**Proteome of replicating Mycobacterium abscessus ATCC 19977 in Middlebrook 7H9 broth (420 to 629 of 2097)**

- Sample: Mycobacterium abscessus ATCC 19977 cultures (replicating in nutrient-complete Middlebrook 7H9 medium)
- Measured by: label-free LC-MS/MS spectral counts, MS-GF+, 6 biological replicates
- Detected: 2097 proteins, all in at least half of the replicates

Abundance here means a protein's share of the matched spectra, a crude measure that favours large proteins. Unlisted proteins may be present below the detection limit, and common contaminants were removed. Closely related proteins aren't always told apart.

rank	gene	description	amount (%)	found in
420	MAB_3719c	Cholesterol oxidase ChoD	0.053	6/6
421	MAB_4012c	Transmembrane protein	0.053	6/6
422	MAB_1241c	CsbD-like domain-containing protein	0.053	6/6
423	MAB_3543c	RNA polymerase sigma factor	0.053	6/6
424	MAB_4898c	Single-stranded DNA-binding protein	0.053	6/6
425	MAB_3871c	Possible ribonucleotide ABC transporter,ATP-binding	0.052	6/6
426	bioB	Biotin synthase	0.052	6/6
427	MAB_3525c	Possible molybdenum cofactor biosynthesis protein MoeB1	0.052	6/6
428	MAB_3322c	Acetolactate synthase small subunit	0.052	6/6
429	rplC	Large ribosomal subunit protein uL3	0.052	6/6
430	MAB_0171	UDP-galactofuranosyl transferase GlfT2	0.051	6/6
431	MAB_0218c	Type 2A encapsulin shell protein SrpI-like domain-containing protein	0.051	6/6
432	MAB_3388c	phosphoserine phosphatase	0.051	6/6
433	MAB_1302	HhH-GPD domain-containing protein	0.051	6/6
434	MAB_3983c	Lipoprotein	0.051	6/6
435	MAB_1089	Transmembrane protein	0.05	6/6
436	MAB_2897c	HIT domain-containing protein	0.05	6/6
437	nadA	Quinolinate synthase	0.05	6/6
438	rpsM	Small ribosomal subunit protein uS13	0.05	6/6
439	MAB_0186c	Probable arabinosyltransferase A	0.05	6/6
440	MAB_3602c	TobH protein	0.05	6/6
441	argD	Acetylornithine aminotransferase	0.05	6/6
442	khpA	RNA-binding protein KhpA	0.05	6/6
443	purQ	Phosphoribosylformylglycinamidine synthase subunit PurQ	0.049	6/6
444	MAB_2973c	Methyltransferase	0.049	6/6
445	MAB_0149c	PE domain-containing protein	0.049	6/6
446	htm	2-heptyl-1-hydroxyquinolin-4(1H)-one methyltransferase	0.049	6/6
447	MAB_0598	Short-chain dehydrogenase/reductase	0.049	6/6
448	MAB_1769	Uncharacterized protein	0.049	6/6
449	MAB_2432c	Short chain dehydrogenase/reductase	0.049	6/6
450	ftsE	Cell division ATP-binding protein FtsE	0.049	6/6
451	MAB_4145	alpha,alpha-trehalose-phosphate synthase (ADP-forming)	0.049	6/6
452	MAB_4340c	Probable fatty-acid-CoA synthetase FadD	0.049	6/6
453	MAB_3405	Short chain dehydrogenase/reductase	0.049	6/6
454	MAB_1515c	Alkyl hydroperoxide reductase/ Thiol specific antioxidant/ Mal allergen	0.048	6/6
455	MAB_0170	UDP-galactopyranose mutase (Glf)	0.048	6/6
456	MAB_0255	Acyl-CoA dehydrogenase	0.048	6/6
457	MAB_1869c	Probable zinc-dependent alcohol dehydrogenase AdhE2	0.048	6/6
458	MAB_1925	Haemophore haem-binding domain-containing protein	0.048	6/6
459	MAB_4927	DUF4393 domain-containing protein	0.048	6/6
460	argH	Argininosuccinate lyase	0.048	6/6
461	MAB_4144	Uncharacterized protein	0.047	6/6
462	MAB_0156c	Iron-sulfur cluster-binding protein, RIESKE family	0.047	6/6
463	oxaA	Membrane protein insertase YidC	0.047	6/6
464	rpoZ	DNA-directed RNA polymerase subunit omega	0.047	6/6
465	purM	Phosphoribosylformylglycinamidine cyclo-ligase	0.047	6/6
466	MAB_0877c	SRPBCC family protein	0.047	6/6
467	panC	Pantothenate synthetase	0.047	6/6
468	MAB_2321	Translation initiation factor IF-3	0.046	6/6
469	MAB_4245c	biotin carboxylase	0.046	6/6
470	MAB_2362	SteA-like C-terminal domain-containing protein	0.046	6/6
471	MAB_4547	Probable aldehyde dehydrogenase	0.046	6/6
472	ispG	4-hydroxy-3-methylbut-2-en-1-yl diphosphate synthase (flavodoxin)	0.046	6/6
473	MAB_0625	Acetaldehyde dehydrogenase 1	0.046	6/6
474	MAB_1084c	Putative regulatory protein FmdB Zinc ribbon domain-containing protein	0.046	6/6
475	atpC	ATP synthase epsilon chain	0.046	6/6
476	polA	DNA polymerase I	0.046	6/6
477	MAB_3323c	Acetolactate synthase	0.046	6/6
478	MAB_3660	Purine nucleoside phosphorylase	0.046	6/6
479	MAB_4949c	Probable chromosome partitioning protein ParB	0.046	6/6
480	MAB_3789c	Possible protease IV SppA (Endopeptidase IV)	0.046	6/6
481	MAB_4226c	Phosphate acetyltransferase	0.045	6/6
482	MAB_0189c	Probable arabinosyltransferase C	0.045	6/6
483	MAB_1706c	TPM domain-containing protein	0.045	6/6
484	MAB_1342	Probable fatty-acid-CoA ligase FadD	0.045	6/6
485	MAB_0729c	DUF3073 domain-containing protein	0.045	6/6
486	MAB_4291	Proline rich protein	0.045	6/6
487	MAB_2662	Probable peroxidoxin BcpB	0.045	6/6
488	MAB_1492	Cytosolic protein	0.045	6/6
489	MAB_4580c	GST C-terminal domain-containing protein	0.044	6/6
490	MAB_3510c	Dienelactone hydrolase	0.044	6/6
491	MAB_3658c	Peptidase/amidohydrolase	0.044	6/6
492	argJ	Arginine biosynthesis bifunctional protein ArgJ	0.044	6/6
493	MAB_3674	Probable succinate dehydrogenase, hydrophobic membrane anchor protein SdhD	0.044	6/6
494	MAB_1096	Rad50/SbcC-type AAA domain-containing protein	0.044	6/6
495	MAB_2723c	3-oxoacyl-[ACP] reductase (MabA)	0.044	6/6
496	MAB_1957	FeS cluster biogenesis domain-containing protein	0.043	6/6
497	hflX	GTPase HflX	0.043	6/6
498	MAB_3384c	ABC transporter, ATP-binding protein	0.043	6/6
499	MAB_0752c	Transcriptional regulator	0.043	6/6
500	MAB_0118c	Superoxide dismutase	0.043	6/6
501	MAB_4189	Probable exodeoxyribonuclease III protein XthA	0.043	6/6
502	MAB_0204c	Bacterial proteasome activator	0.043	6/6
503	MAB_1707	Deoxyguanosinetriphosphate triphosphohydrolase-like protein	0.043	6/6
504	MAB_4156c	Short chain dehydrogenase/reductase	0.043	6/6
505	MAB_1981	Cyclase	0.043	6/6
506	MAB_1162c	Efem/EfeO family lipoprotein	0.043	6/6
507	MAB_3110	Probable iron dependent transcriptional repressor FeoA	0.043	6/6
508	MAB_4605c	Aldehyde dehydrogenase	0.043	6/6
509	rpsF	Small ribosomal subunit protein bS6	0.043	6/6
510	MAB_2988	HRDC domain-containing protein	0.042	6/6
511	MAB_1718	Peptidase U62, modulator of DNA gyrase	0.042	6/6
512	ligA	DNA ligase	0.042	6/6
513	MAB_2394	Toxin	0.042	6/6
514	MAB_1638	TetR-family transcriptional regulator	0.042	6/6
515	MAB_4108c	Methyltransferase MtfB	0.041	6/6
516	MAB_4113	Glucose-1-phosphate thymidylyltransferase	0.041	6/6
517	MAB_3129c	Bifunctional oligoribonuclease and PAP phosphatase nrnA	0.041	6/6
518	MAB_3482	NADPH-ferredoxin reductase FprA	0.041	6/6
519	MAB_0954	Peptidyl-prolyl cis-trans isomerase	0.04	6/6
520	deaD	ATP-dependent RNA helicase DeaD	0.04	6/6
521	rplO	Large ribosomal subunit protein uL15	0.04	6/6
522	MAB_2182c	Hypothetical glycosyl transferase	0.04	6/6
523	metXA	Homoserine O-acetyltransferase	0.04	6/6
524	MAB_3946c	Short chain dehydrogenase/reductase	0.039	6/6
525	MAB_4593c	Mce associated membrane protein	0.039	6/6
526	MAB_2548c	Methyltransferase domain-containing protein	0.039	6/6
527	MAB_1709c	Uncharacterized protein	0.039	6/6
528	MAB_0568	CarD-like transcriptional regulator	0.039	6/6
529	MAB_0608	Probable short-chain dehydrogenase/reductase	0.039	6/6
530	MAB_3221c	DUF2469 family protein	0.039	6/6
531	MAB_2325	Short-chain dehydrogenase/reductase	0.039	6/6
532	MAB_0342c	Nitroreductase family protein	0.039	6/6
533	rbfA	Ribosome-binding factor A	0.038	6/6
534	murF	UDP-N-acetylmuramoyl-tripeptide--D-alanyl-D-alanine ligase	0.038	6/6
535	MAB_4253	DUF4878 domain-containing protein	0.038	6/6
536	MAB_2860c	Deazaflavin-dependent nitroreductase	0.038	6/6
537	MAB_0191c	Short chain dehydrogenase/reductase	0.038	6/6
538	rpsG	Small ribosomal subunit protein uS7	0.038	6/6
539	MAB_3912	Nucleotide-binding protein MAB_3912	0.038	6/6
540	MAB_3884	Possible flavoprotein	0.038	6/6
541	nusB	Transcription antitermination protein NusB	0.038	6/6
542	MAB_2679	PE-PGRS family protein	0.038	6/6
543	pup	Prokaryotic ubiquitin-like protein Pup	0.038	6/6
544	MAB_0751c	Phosphate-specific transport system accessory protein PhoU	0.037	6/6
545	MAB_3174	DUF2631 domain-containing protein	0.037	6/6
546	MAB_0992	Probable arsenate reductase (ArsC)	0.037	6/6
547	pyrE	Orotate phosphoribosyltransferase	0.037	6/6
548	MAB_4868c	Uncharacterized protein	0.037	6/6
549	MAB_1918	AB hydrolase-1 domain-containing protein	0.037	6/6
550	MAB_3655c	Glycerol-3-phosphate dehydrogenase	0.037	6/6
551	MAB_1657c	Zinc transporter permease	0.037	6/6
552	MAB_3189c	UvrD-like helicase ATP-binding domain-containing protein	0.037	6/6
553	MAB_0600	Probable acetyl-CoA acetyltransferase FadA	0.037	6/6
554	MAB_2193c	Pyridoxamine 5'-phosphate oxidase putative domain-containing protein	0.036	6/6
555	map	Methionine aminopeptidase	0.036	6/6
556	MAB_4938	Possible alternative RNA polymerase sigma factor SigM	0.036	6/6
557	MAB_3364	Methyltransferase type 11 domain-containing protein	0.036	6/6
558	MAB_4444	MaoC-like domain-containing protein	0.036	6/6
559	MAB_4577c	NAD(P) transhydrogenase subunit beta	0.036	6/6
560	MAB_2026	Peptidyl-arginine deiminase	0.036	6/6
561	secE	Protein translocase subunit SecE	0.036	6/6
562	MAB_3995	Hydrolase	0.036	6/6
563	MAB_1375	Probable sugar ABC transporter, ATP-binding protein SugC	0.036	6/6
564	MAB_0876	DUF3027 domain-containing protein	0.036	6/6
565	MAB_1087	Molybdopterin molybdenumtransferase	0.036	6/6
566	MAB_2185	WYL domain-containing protein	0.036	6/6
567	ychF	Ribosome-binding ATPase YchF	0.036	6/6
568	menB	1,4-dihydroxy-2-naphthoyl-CoA synthase	0.036	6/6
569	MAB_0983c	Probable alcohol dehydrogenase, zinc-containing	0.036	6/6
570	MAB_4339c	Saccharopine dehydrogenase NADP binding domain-containing protein	0.035	6/6
571	MAB_4579c	Probable NAD(P) transhydrogenase, alpha1 subunit PntAA	0.035	6/6
572	MAB_1479	Possible thiamineS	0.035	6/6
573	alc	Probable allantoicase	0.035	6/6
574	pheS	Phenylalanine--tRNA ligase alpha subunit	0.034	6/6
575	MAB_1524c	CBS domain-containing protein	0.034	6/6
576	MAB_4008c	Deazaflavin-dependent nitroreductase	0.034	6/6
577	MAB_4277	Luciferase-like monooxygenase superfamily	0.034	6/6
578	MAB_3641	Sulfurtransferase	0.034	6/6
579	MAB_2965c	Amidohydrolase 3 domain-containing protein	0.034	6/6
580	MAB_3898c	UPF0336 protein MAB_3898c	0.033	6/6
581	MAB_2201	Probable cobalamin biosynthesis protein CobN	0.033	6/6
582	MAB_1039	Short-chain dehydrogenase/reductase	0.033	6/6
583	MAB_3632	Bifunctional protein acetyl-/propionyl-coenzyme A carboxylase (Epsilon chain) AccE5	0.033	6/6
584	MAB_3778	Luciferase-like domain-containing protein	0.033	6/6
585	mfd	Transcription-repair-coupling factor	0.033	6/6
586	MAB_3382c	Probable enoyl-CoA hydratase/isomerase	0.033	6/6
587	MAB_2737c	Probable enoyl-CoA hydratase/isomerase	0.033	6/6
588	MAB_1872c	DoxX family protein	0.033	6/6
589	hemE	Uroporphyrinogen decarboxylase	0.033	6/6
590	MAB_0431c	Inhibition of morphological differentiation protein	0.033	6/6
591	cmk	Cytidylate kinase	0.032	6/6
592	MAB_1623	Probable phosphoglycerate mutase	0.032	6/6
593	argB	Acetylglutamate kinase	0.032	6/6
594	MAB_3779	dTDP-glucose 4,6-dehydratase	0.032	6/6
595	MAB_4283c	Dynamin N-terminal domain-containing protein	0.032	6/6
596	murE	UDP-N-acetylmuramoyl-L-alanyl-D-glutamate--2,6-diaminopimelate ligase	0.032	6/6
597	MAB_4548	Probable O-methyltransferase	0.032	6/6
598	MAB_4104	Glycosyltransferase GtfB	0.032	6/6
599	MAB_3026c	DUF3039 domain-containing protein	0.032	6/6
600	MAB_2357	HAD-superfamily hydrolase	0.032	6/6
601	MAB_3890c	Probable histidine kinase response regulator	0.032	6/6
602	MAB_3225	Lipoprotein LppW	0.032	5/6
603	MAB_0860c	DNA helicase	0.032	6/6
604	MAB_2181c	Amidase	0.031	6/6
605	MAB_1641	Oxidoreductase	0.031	6/6
606	obg	GTPase Obg	0.031	6/6
607	MAB_4589c	Phosphotransferase	0.031	6/6
608	MAB_0408c	peptidoglycan glycosyltransferase	0.031	6/6
609	MAB_3941c	Quercetin 2,3-dioxygenase	0.031	6/6
610	MAB_4394	Carboxyltransferase domain-containing protein	0.031	6/6
611	MAB_1993	Methylenetetrahydrofolate reductase	0.031	6/6
612	MAB_1485	dITP/XTP pyrophosphatase	0.031	6/6
613	ddl	D-alanine--D-alanine ligase	0.03	6/6
614	MAB_0154	Uncharacterized protein	0.03	6/6
615	MAB_2457c	TetR family transcriptional regulator	0.03	6/6
616	rpsT	Small ribosomal subunit protein bS20	0.03	6/6
617	MAB_3279c	Phosphatase/kinase	0.03	6/6
618	disA	DNA integrity scanning protein DisA	0.03	6/6
619	MAB_0938c	Probable conserved polyketide synthase associated protein PapA3	0.03	6/6
620	MAB_3548c	Fatty acid desaturase	0.03	6/6
621	MAB_1307c	Putative pterin-4-alpha-carbinolamine dehydratase	0.03	6/6
622	MAB_0732c	Peroxynitrite isomerase	0.03	6/6
623	MAB_0414	Possible hydrolase (Beta-lactamase-like)	0.03	6/6
624	MAB_3607	LPPG:FO 2-phospho--lactate transferase (CofD)	0.03	6/6
625	MAB_3332c	DoxX family protein	0.03	6/6
626	whiA	Probable cell division protein WhiA	0.03	6/6
627	hrcA	Heat-inducible transcription repressor HrcA	0.03	6/6
628	MAB_3489c	Acyl-CoA synthetase FadD	0.03	6/6
629	MAB_3503	ABC transporter, ATP-binding protein	0.029	6/6